RhoGEF2 (Rho guanine nucleotide exchange factor 2, isoform D) in Drosophila melanogaster [A1ZAN6]

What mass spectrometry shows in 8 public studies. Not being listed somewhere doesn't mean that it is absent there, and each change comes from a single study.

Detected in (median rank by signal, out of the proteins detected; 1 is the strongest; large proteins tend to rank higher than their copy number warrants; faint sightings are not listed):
- S2R+ cells  #920 of 4200 (1 study)
- head  #1700 of 5800 (2 studies, 750 to 2700)
- prepupa  #3200 of 6900 (1 study)
- larva  #3300 of 5000 (1 study)

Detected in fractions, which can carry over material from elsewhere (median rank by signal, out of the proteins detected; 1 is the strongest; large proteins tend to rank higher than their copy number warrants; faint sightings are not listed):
- S2 cells, lipid droplets  #480 of 4100 (1 study)

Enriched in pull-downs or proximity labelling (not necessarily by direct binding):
- detour:GFP pull-down vs GFP alone [anti-GFP pull-downs from Drosophila S2 cells vs anti-GFP pull-downs from Drosophila S2 cells expressing GFP]: quantified only in detour:GFP (n=3)
- hangover-GFP anti-GFP IP vs untagged control anti-GFP IP [nuclear extracts of Drosophila S2 cells]: 3.2× (n=3)
- MIM-Emerald pull-down vs yw control pull-down [anti-GFP pull-downs from salivary glands of third instar Drosophila melanogaster larvae]: 3.9× (n=4)